**qua-1 (Protein qua-1), Caenorhabditis elegans**

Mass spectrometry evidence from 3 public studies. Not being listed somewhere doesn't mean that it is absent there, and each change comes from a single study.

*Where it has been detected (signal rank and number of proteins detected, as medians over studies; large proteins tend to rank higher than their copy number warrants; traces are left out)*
• L4 larva	#1600 of 6000 (1 study)
• young adult	#2800 of 4900 (1 study)

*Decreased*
• cisplatin (300 ug/ml, 6 h) vs untreated [1-day-old adult Caenorhabditis elegans wild-type worms]: 5.1-fold (n=4)
• cisplatin (300 ug/ml, 6 h) vs untreated, in sek-1 mutants [1-day-old adult Caenorhabditis elegans sek-1 mutant worms]: 1.9-fold (n=4)